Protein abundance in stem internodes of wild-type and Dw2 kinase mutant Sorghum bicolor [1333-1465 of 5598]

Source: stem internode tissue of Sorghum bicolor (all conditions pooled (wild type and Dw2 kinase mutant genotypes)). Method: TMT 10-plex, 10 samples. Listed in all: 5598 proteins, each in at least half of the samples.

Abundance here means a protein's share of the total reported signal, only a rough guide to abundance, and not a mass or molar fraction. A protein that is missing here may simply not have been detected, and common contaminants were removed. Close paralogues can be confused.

1333. Sobic.001G352500.1 – Arabidopsis Rice expressed protein [190 ppm]
1334. Sobic.001G105100.1 – Arabidopsis Uncharacterised protein family (UPF0172) Rice neighbor of COX4, putative, expressed [190 ppm]
1335. Sobic.010G001800.1 – Arabidopsis Nucleic acid-binding, OB-fold-like protein Rice DNA-binding protein-related, putative, expressed [190 ppm]
1336. Sobic.001G505000.3 – Arabidopsis CDK-subunit 2 Rice cyclin-dependent kinases regulatory subunit 1, putative, expressed [190 ppm]
1337. Sobic.001G488200.1 – Arabidopsis alanine:glyoxylate aminotransferase 2 Rice aminotransferase, putative, expressed [190 ppm]
1338. Sobic.001G428000.1 – Arabidopsis Calcium-binding tetratricopeptide family protein Rice uncharacterized TPR repeat-containing protein, putative, expressed [190 ppm]
1339. Sobic.004G027500.1 – Arabidopsis P-loop containing nucleoside triphosphate hydrolases superfamily protein Rice ruvB-like, putative, expressed [190 ppm]
1340. Sobic.004G355000.1 – Arabidopsis sacI homology domain-containing protein / WW domain-containing protein Rice SAC9, putative, expressed [190 ppm]
1341. Sobic.006G091000.2 – Arabidopsis esterase/lipase/thioesterase family protein Rice hydrolase, alpha/beta fold family domain containing protein, expressed [190 ppm]
1342. Sobic.010G245800.1 – Arabidopsis Peroxidase superfamily protein Rice peroxidase precursor, putative, expressed [190 ppm]
1343. Sobic.002G407900.3 – Arabidopsis copper/zinc superoxide dismutase 1 Rice copper/zinc superoxide dismutase, putative, expressed [190 ppm]
1344. Sobic.006G207200.1 – Arabidopsis alpha-mannosidase 1 Rice glycosyl hydrolase family 47 domain contain protein, expressed [190 ppm]
1345. Sobic.003G062800.1 – Arabidopsis serine carboxypeptidase-like 26 Rice OsSCP1 - Putative Serine Carboxypeptidase homologue, expressed [190 ppm]
1346. Sobic.006G126900.1 – Arabidopsis Nucleoporin autopeptidase Rice OsNucAP3 - Putative Nucleoporin Autopeptidase homologue, expressed [190 ppm]
1347. Sobic.006G052400.1 – Arabidopsis Small nuclear ribonucleoprotein family protein Rice LSM domain containing protein, expressed [190 ppm]
1348. Sobic.003G159101.1 – Arabidopsis ATP synthase subunit beta Rice ATP synthase subunit beta, putative, expressed [190 ppm]
1349. Sobic.009G138300.1 – Arabidopsis beta-hexosaminidase 3 Rice beta-hexosaminidase precursor, putative, expressed [190 ppm]
1350. Sobic.003G043300.1 – Arabidopsis Rice early fruit mRNA, putative, expressed [190 ppm]
1351. Sobic.004G107600.1 – Arabidopsis prefoldin 6 Rice prefoldin subunit, putative, expressed [190 ppm]
1352. Sobic.002G286700.1 – Arabidopsis lysm domain GPI-anchored protein 2 precursor Rice lysM domain-containing GPI-anchored protein precursor, putative, expressed [190 ppm]
1353. Sobic.010G204500.1 – Arabidopsis proteasome beta subunit C1 Rice peptidase, T1 family, putative, expressed [190 ppm]
1354. Sobic.010G054600.1 – Arabidopsis ribonucleotide reductase 1 Rice ribonucleoside-diphosphate reductase large subunit, putative, expressed [190 ppm]
1355. Sobic.001G148600.1 – Arabidopsis HSP20-like chaperones superfamily protein Rice hsp20/alpha crystallin family protein, putative, expressed [190 ppm]
1356. Sobic.009G234400.1 – Arabidopsis Eukaryotic translation initiation factor 3 subunit 7 (eIF-3) Rice eukaryotic translation initiation factor 3 subunit D, putative, expressed [190 ppm]
1357. Sobic.004G265900.1 – Arabidopsis carbamoyl phosphate synthetase A Rice class I glutamine amidotransferase, putative, expressed [190 ppm]
1358. Sobic.009G259200.1 – Arabidopsis Nucleoside diphosphate kinase family protein Rice nucleoside diphosphate kinase, putative, expressed [190 ppm]
1359. Sobic.005G216300.1 – Arabidopsis U2 snRNP auxilliary factor, large subunit, splicing factor Rice transposon protein, putative, CACTA, En/Spm sub-class, expressed [190 ppm]
1360. Sobic.002G026300.1 – Arabidopsis Phosphofructokinase family protein Rice pyrophosphate--fructose 6-phosphate 1-phosphotransferase subunit alpha, putative, expressed [190 ppm]
1361. Sobic.004G141800.2 – Arabidopsis Rice expressed protein [190 ppm]
1362. Sobic.008G103700.1 – Arabidopsis SPIRAL1-like1 Rice nitrilase-associated protein, putative, expressed [180 ppm]
1363. Sobic.006G280600.2 – Arabidopsis tubulin folding cofactor B Rice tubulin folding cofactor B, putative, expressed [180 ppm]
1364. Sobic.003G042400.1 – Arabidopsis RNA helicase, ATP-dependent, SK12/DOB1 protein Rice DSHCT domain containing protein, expressed [180 ppm]
1365. Sobic.010G069400.1 – Arabidopsis Ribosomal protein L19e family protein Rice 60S ribosomal protein L19-3, putative, expressed [180 ppm]
1366. Sobic.007G009100.1 – Arabidopsis GroES-like zinc-binding alcohol dehydrogenase family protein Rice dehydrogenase, putative, expressed [180 ppm]
1367. Sobic.002G157100.1 – Arabidopsis Co-chaperone GrpE family protein Rice co-chaperone GrpE protein, putative, expressed [180 ppm]
1368. Sobic.002G385100.1 – Arabidopsis Ribosomal protein S4 Rice 40S ribosomal protein S9-2, putative, expressed [180 ppm]
1369. Sobic.010G178300.1 – Arabidopsis aldehyde dehydrogenase 2C4 Rice aldehyde dehydrogenase, putative, expressed [180 ppm]
1370. Sobic.004G082101.1 [180 ppm]
1371. Sobic.004G236200.1 – Arabidopsis SEC6 Rice SEC6, putative, expressed [180 ppm]
1372. Sobic.001G289100.2 – Arabidopsis Polyketide cyclase/dehydrase and lipid transport superfamily protein Rice cyclase/dehydrase family protein, putative, expressed [180 ppm]
1373. Sobic.007G134900.2 – Arabidopsis Rice expressed protein [180 ppm]
1374. Sobic.001G096100.1 – Arabidopsis Nucleic acid-binding, OB-fold-like protein Rice DNA-binding protein-related, putative, expressed [180 ppm]
1375. Sobic.009G026200.3 – Arabidopsis IQ-domain 2 Rice IQ calmodulin-binding motif domain containing protein, expressed [180 ppm]
1376. Sobic.008G053300.1 – Arabidopsis calcium-dependent protein kinase 4 Rice CAMK_CAMK_like.45 - CAMK includes calcium/calmodulin depedent protein kinases, expressed [180 ppm]
1377. Sobic.004G297300.1 – Arabidopsis ubiquitin C-terminal hydrolase 3 Rice ubiquitin carboxyl-terminal hydrolase, family 1, putative, expressed [180 ppm]
1378. Sobic.001G440200.1 – Arabidopsis Senescence/dehydration-associated protein-related Rice senescence-associated protein, putative, expressed [180 ppm]
1379. Sobic.007G086600.1 – Arabidopsis Aldolase-type TIM barrel family protein Rice indole-3-glycerol phosphate synthase, chloroplast precursor, putative, expressed [180 ppm]
1380. Sobic.003G256900.3 – Arabidopsis Eukaryotic aspartyl protease family protein Rice aspartic proteinase nepenthesin-2 precursor, putative, expressed [180 ppm]
1381. Sobic.006G220800.1 – Arabidopsis Glycine cleavage T-protein family Rice aminomethyltransferase, putative, expressed [180 ppm]
1382. Sobic.003G036000.1 – Arabidopsis NADP-malic enzyme 4 Rice NADP-dependent malic enzyme, chloroplast precursor, putative, expressed [180 ppm]
1383. Sobic.002G113900.2 – Arabidopsis Calcium-dependent lipid-binding (CaLB domain) family protein Rice lipid binding protein, putative, expressed [180 ppm]
1384. Sobic.007G045600.1 – Arabidopsis vesicle associated protein Rice MSP domain containing protein, expressed [180 ppm]
1385. Sobic.003G279200.1 – Arabidopsis NADH-ubiquinone oxidoreductase 20 kDa subunit, mitochondrial Rice ubiquinone oxidoreductase, putative, expressed [180 ppm]
1386. Sobic.006G210800.1 – Arabidopsis Coproporphyrinogen III oxidase Rice coproporphyrinogen III oxidase, chloroplast precursor, putative, expressed [180 ppm]
1387. Sobic.004G018200.2 – Arabidopsis cold shock domain protein 1 Rice glycine-rich protein 2, putative, expressed [180 ppm]
1388. Sobic.009G121900.1 – Arabidopsis annexin 4 Rice annexin, putative, expressed [180 ppm]
1389. Sobic.001G081700.1 – Arabidopsis SWIB/MDM2 domain superfamily protein Rice SWIB/MDM2 domain containing protein, expressed [180 ppm]
1390. Sobic.003G408600.3 – Arabidopsis GYF domain-containing protein Rice GYF domain containing protein, putative, expressed [180 ppm]
1391. Sobic.010G042800.1 – Arabidopsis 20S proteasome beta subunit E1 Rice peptidase, T1 family, putative, expressed [180 ppm]
1392. Sobic.009G060400.1 – Arabidopsis Protein of unknown function (DUF1421) Rice retrotransposon protein, putative, unclassified, expressed [180 ppm]
1393. Sobic.007G051400.1 – Arabidopsis Endomembrane protein 70 protein family Rice transmembrane 9 superfamily member, putative, expressed [180 ppm]
1394. Sobic.009G051700.1 – Arabidopsis DNAJ heat shock family protein Rice dnaJ homolog subfamily B member 11 precursor, putative, expressed [180 ppm]
1395. Sobic.003G293000.1 – Arabidopsis golgin candidate 1 Rice retrotransposon protein, putative, unclassified, expressed [180 ppm]
1396. Sobic.010G100800.1 – Arabidopsis golgi alpha-mannosidase II Rice alpha-mannosidase 2, putative, expressed [180 ppm]
1397. Sobic.001G025600.1 – Arabidopsis DNA-binding enhancer protein-related Rice huntingtin-interacting protein HYPK, putative, expressed [180 ppm]
1398. Sobic.010G083500.1 – Arabidopsis NAD(P)H dehydrogenase C1 Rice pyridine nucleotide-disulphide oxidoreductase domain containing protein, expressed [180 ppm]
1399. Sobic.002G067600.2 – Arabidopsis RNA-binding (RRM/RBD/RNP motifs) family protein Rice RNA recognition motif containing protein, putative, expressed [180 ppm]
1400. Sobic.001G454000.1 – Arabidopsis heat-shock protein 70T-2 Rice DnaK family protein, putative, expressed [180 ppm]
1401. Sobic.008G057900.1 – Arabidopsis stromal ascorbate peroxidase Rice OsAPx6 - Stromal Ascorbate Peroxidase encoding gene 5,8, expressed [180 ppm]
1402. Sobic.004G007700.1 – Arabidopsis Tetratricopeptide repeat (TPR)-like superfamily protein Rice pentatricopeptide, putative, expressed [180 ppm]
1403. Sobic.010G204600.1 – Arabidopsis vacuolar protein sorting 46.1 Rice SNF7 domain containing protein, putative, expressed [180 ppm]
1404. Sobic.004G339200.1 – Arabidopsis casein kinase I-like 8 Rice CK1_CaseinKinase_1.6 - CK1 includes the casein kinase 1 kinases, expressed [180 ppm]
1405. Sobic.009G057300.1 – Arabidopsis acyl-CoA oxidase 4 Rice acyl-coenzyme A dehydrogenase, mitochondrial precursor, putative, expressed [180 ppm]
1406. Sobic.001G173500.1 – Arabidopsis Thioredoxin superfamily protein Rice [180 ppm]
1407. Sobic.002G291400.1 – Arabidopsis quinolinate phoshoribosyltransferase Rice nicotinate-nucleotide pyrophosphorylase, putative, expressed [180 ppm]
1408. Sobic.003G046300.1 – Arabidopsis ubiquitin-specific protease 14 Rice ubiquitin carboxyl-terminal hydrolase 14, putative, expressed [180 ppm]
1409. Sobic.001G005600.1 – Arabidopsis homolog of yeast sucrose nonfermenting 4 Rice CBS domain containing membrane protein, putative, expressed [180 ppm]
1410. Sobic.003G367900.1 – Arabidopsis Small nuclear ribonucleoprotein family protein Rice LSM domain containing protein, expressed [180 ppm]
1411. Sobic.002G418400.1 – Arabidopsis Rice ubiquinol-cytochrome c reductase complex 6.7 kDa protein, putative, expressed [180 ppm]
1412. Sobic.003G325500.1 – Arabidopsis metacaspase 5 Rice ICE-like protease p20 domain containing protein, putative, expressed [180 ppm]
1413. Sobic.008G153500.1 – Arabidopsis RNA-binding KH domain-containing protein Rice KH domain containing protein, putative, expressed [180 ppm]
1414. Sobic.009G217900.1 – Arabidopsis double-stranded DNA-binding family protein Rice expressed protein [180 ppm]
1415. Sobic.009G170100.1 – Arabidopsis Protein of unknown function (DUF640) Rice DUF640 domain containing protein, putative, expressed [180 ppm]
1416. Sobic.001G067300.4 – Arabidopsis histidinol dehydrogenase Rice histidinol dehydrogenase, chloroplast precursor, putative, expressed [180 ppm]
1417. Sobic.001G387200.1 – Arabidopsis Uncharacterised conserved protein UCP022280 Rice expressed protein [180 ppm]
1418. Sobic.009G032600.1 – Arabidopsis Peroxidase superfamily protein Rice peroxidase precursor, putative, expressed [170 ppm]
1419. Sobic.001G042000.1 – Arabidopsis NAD(P)-binding Rossmann-fold superfamily protein Rice oxidoreductase, short chain dehydrogenase/reductase family protein, putative, expressed [170 ppm]
1420. Sobic.001G417200.1 – Arabidopsis ATPase, F0 complex, subunit B/B\, bacterial/chloroplast Rice ATP synthase B chain, chloroplast precursor, putative, expressed [170 ppm]
1421. Sobic.009G179100.1 – Arabidopsis Ribosomal protein L7Ae/L30e/S12e/Gadd45 family protein Rice ribosomal protein L7Ae, putative, expressed [170 ppm]
1422. Sobic.001G222900.1 – Arabidopsis RNA-binding (RRM/RBD/RNP motifs) family protein Rice RNA recognition motif containing protein, putative, expressed [170 ppm]
1423. Sobic.003G048500.2 – Arabidopsis alpha/beta-Hydrolases superfamily protein Rice acyl-protein thioesterase, putative, expressed [170 ppm]
1424. Sobic.008G056900.3 – Arabidopsis ATPase family associated with various cellular activities (AAA) Rice RFC4 - Putative clamp loader of PCNA, replication factor C subunit 4, expressed [170 ppm]
1425. Sobic.004G238500.1 – Arabidopsis Pyridine nucleotide-disulphide oxidoreductase family protein Rice FAD binding domain containing protein, expressed [170 ppm]
1426. Sobic.001G266400.1 – Arabidopsis armadillo repeat only 1 Rice armadillo/beta-catenin repeat family protein, putative, expressed [170 ppm]
1427. Sobic.010G133400.1 – Arabidopsis Uncharacterised conserved protein (UCP030210) Rice pantothenate kinase 4, putative, expressed [170 ppm]
1428. Sobic.004G290100.1 – Arabidopsis glutathione peroxidase 6 Rice glutathione peroxidase, putative, expressed [170 ppm]
1429. Sobic.010G005000.1 – Arabidopsis Pectin lyase-like superfamily protein Rice polygalacturonase, putative, expressed [170 ppm]
1430. Sobic.001G498200.1 – Arabidopsis evolutionarily conserved C-terminal region 2 Rice YT521-B-like family domain containing protein, expressed [170 ppm]
1431. Sobic.001G099800.1 – Arabidopsis Alba DNA/RNA-binding protein Rice nucleic acid binding protein, putative, expressed [170 ppm]
1432. Sobic.001G177000.1 – Arabidopsis photosystem II light harvesting complex gene 2.3 Rice chlorophyll A-B binding protein, putative, expressed [170 ppm]
1433. Sobic.007G177300.2 – Arabidopsis Rice kinetochore protein, putative, expressed [170 ppm]
1434. Sobic.001G222600.1 – Arabidopsis cyanase Rice cyanate hydratase, putative, expressed [170 ppm]
1435. Sobic.002G338000.1 – Arabidopsis light harvesting complex photosystem II Rice chlorophyll A-B binding protein, putative, expressed [170 ppm]
1436. Sobic.004G079800.1 – Arabidopsis outer envelope protein of 80 kDa Rice outer membrane protein, OMP85 family protein, expressed [170 ppm]
1437. Sobic.003G310900.3 – Arabidopsis ubiquitin-specific protease 12 Rice ubiquitin carboxyl-terminal hydrolase, putative, expressed [170 ppm]
1438. Sobic.001G022800.1 – Arabidopsis actin 7 Rice actin, putative, expressed [170 ppm]
1439. Sobic.009G169200.1 – Arabidopsis Outer membrane OMP85 family protein Rice outer membrane protein, OMP85 family protein, expressed [170 ppm]
1440. Sobic.006G206800.1 – Arabidopsis autoinhibited Ca2+ -ATPase, isoform 8 Rice calcium-transporting ATPase, plasma membrane-type, putative, expressed [170 ppm]
1441. Sobic.008G037800.1 – Arabidopsis ACT domain-containing protein Rice ACT domain containing protein, expressed [170 ppm]
1442. Sobic.006G032100.1 – Arabidopsis Glutathione S-transferase family protein Rice glutaredoxin family protein, expressed [170 ppm]
1443. Sobic.009G148000.1 – Arabidopsis C2 calcium/lipid-binding plant phosphoribosyltransferase family protein Rice anthranilate phosphoribosyltransferase, putative, expressed [170 ppm]
1444. Sobic.006G249700.1 – Arabidopsis HOPW1-1-interacting 2 Rice protein phosphatase 2C, putative, expressed [170 ppm]
1445. Sobic.003G219700.1 – Arabidopsis HXXXD-type acyl-transferase family protein Rice transferase family protein, putative, expressed [170 ppm]
1446. Sobic.003G424950.1 [170 ppm]
1447. Sobic.001G012900.2 – Arabidopsis Rice brefeldin A-sensitive Golgi protein-like, putative, expressed [170 ppm]
1448. Sobic.006G092800.3 – Arabidopsis non-ATPase subunit 9 Rice proteasome subunit, putative, expressed [170 ppm]
1449. Sobic.004G170800.2 – Arabidopsis Rice serine-aspartate repeat-containing protein I precursor, putative, expressed [170 ppm]
1450. Sobic.001G501200.1 – Arabidopsis Ras-related small GTP-binding family protein Rice ras-related protein, putative, expressed [170 ppm]
1451. Sobic.007G032000.1 – Arabidopsis tryptophan synthase beta-subunit 1 Rice tryptophan synthase beta chain 1, putative, expressed [170 ppm]
1452. Sobic.009G252800.8 – Arabidopsis Rice expressed protein [170 ppm]
1453. Sobic.004G099500.1 – Arabidopsis Ribosomal protein S24e family protein Rice 40S ribosomal protein S24, putative, expressed [170 ppm]
1454. Sobic.006G260300.1 – Arabidopsis Granulin repeat cysteine protease family protein Rice oryzain beta chain precursor, putative, expressed [170 ppm]
1455. Sobic.010G101200.1 – Arabidopsis B12D protein Rice B12D protein, putative, expressed [170 ppm]
1456. Sobic.003G187400.4 – Arabidopsis DEAD box RNA helicase 1 Rice DEAD-box ATP-dependent RNA helicase 40, putative, expressed [170 ppm]
1457. Sobic.004G104700.1 – Arabidopsis aspartate aminotransferase 1 Rice aminotransferase, classes I and II, domain containing protein, expressed [170 ppm]
1458. Sobic.004G181600.2 – Arabidopsis Calmodulin-binding protein Rice calmodulin binding protein, putative, expressed [170 ppm]
1459. Sobic.009G255100.5 – Arabidopsis SPFH/Band 7/PHB domain-containing membrane-associated protein family Rice hypersensitive-induced response protein, putative, expressed [170 ppm]
1460. Sobic.001G052900.1 – Arabidopsis thioredoxin 2 Rice thioredoxin, putative, expressed [170 ppm]
1461. Sobic.004G337200.2 – Arabidopsis oxidoreductase, zinc-binding dehydrogenase family protein Rice dehydrogenase, putative, expressed [170 ppm]
1462. Sobic.006G217700.1 – Arabidopsis gamma-soluble NSF attachment protein Rice gamma-soluble NSF attachment protein, putative, expressed [170 ppm]
1463. Sobic.007G150800.1 – Arabidopsis ferredoxin-related Rice expressed protein [170 ppm]
1464. Sobic.008G093000.1 – Arabidopsis ABC transporter family protein Rice ABC transporter, ATP-binding protein, putative, expressed [170 ppm]
1465. Sobic.008G179500.1 – Arabidopsis homolog of anti-oxidant 1 Rice heavy metal-associated domain containing protein, expressed [170 ppm]